**myo-2 – Myosin-2, Caenorhabditis elegans**

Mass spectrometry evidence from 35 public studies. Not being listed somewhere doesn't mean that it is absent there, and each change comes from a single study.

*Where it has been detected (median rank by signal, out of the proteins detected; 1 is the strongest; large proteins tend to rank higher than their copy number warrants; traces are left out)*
• young adult — rank 22 of 3000 (4 studies, 10 to 54)
• whole animal — rank 110 of 4300 (5 studies, 59 to 170)
• L4 larva — rank 170 of 3800 (2 studies, 84 to 250)
• larva — rank 240 of 3300 (1 study)
• dauer larva — rank 280 of 3100 (1 study)
• whole body (Caenorhabditis elegans with Salmonella enterica) — rank 100 of 320 (1 study)
• whole organism — rank 360 of 3800 (7 studies, 36 to 560)
• adult worm — rank 310 of 2100 (1 study)
• whole body — rank 400 of 3300 (10 studies, middle half 260 to 690)
• whole worm — rank 390 of 1400 (1 study)
• gravid adult — rank 820 of 3400 (1 study)

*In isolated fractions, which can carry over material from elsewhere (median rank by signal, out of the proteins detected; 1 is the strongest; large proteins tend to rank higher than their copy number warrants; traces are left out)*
• larva, soluble fraction — rank 8 of 790 (1 study)
• whole-animal lysate, insoluble fraction — rank 28 of 2700 (1 study)
• whole-animal lysate, soluble fraction — rank 100 of 4000 (1 study)
• whole animal, insoluble fraction — rank 170 of 3900 (1 study)
• whole animal, polysomes — rank 190 of 2900 (1 study)
• L4 larva, mitochondria — rank 490 of 5900 (1 study)

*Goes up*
• single whole aged Caenorhabditis elegans worms; mobility class C vs mobility class B: 1.5-fold (n=10)
• whole 4-day-old adult Caenorhabditis elegans EG1285 unc-47p::GFP GABAergic reporter worms; 200 µg/mL silica nanoparticles vs water mock control: 2.2-fold (n=6)
• whole wild-type Caenorhabditis elegans worms grown on E. coli; metformin (100 mM) vs untreated, in wild-type worms: 1.7-fold (n=3)

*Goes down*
• single whole adult Caenorhabditis elegans worms; adult day 10 vs adult day 1: 1.6-fold (n=10)
• single whole adult Caenorhabditis elegans worms; adult day 5 vs adult day 1: 1.6-fold (n=11)
• insoluble protein aggregates from Caenorhabditis elegans; day 6 vs day 0, wild type: 1.7-fold (n=3)
• whole adult C. elegans worms; day 15 vs day 1 of adulthood, wild type: 1.7-fold (n=4)
• whole adult C. elegans worms; daf-2(e1370) vs wild type, both at day 15 of adulthood: 1.7-fold (n=4)

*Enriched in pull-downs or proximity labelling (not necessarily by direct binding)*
• immunoprecipitates from wild-type Caenorhabditis elegans at day 5 of adulthood; anti-Lys48-linked polyubiquitin IP vs anti-FLAG control IP: 2.6-fold (n=3)
• mixed-stage Caenorhabditis elegans whole-animal lysates, GS-tag affinity purifications; GS::RPM-1 (wild-type or ligase-dead) pull-down vs GS::GFP pull-down: 3.3-fold (n=6)
• antiserum co-immunoprecipitations from lysate of mixed-stage Caenorhabditis elegans worms; Sip1 pull-down vs pre-immune serum control, at 20 °C: 3.4-fold (n=3)
• TurboID proximity-labelling pull-downs from adult Caenorhabditis elegans; TurboID::PRG-1 pull-down vs TurboID::PIE-1 3'UTR control: 3.8-fold (n=3)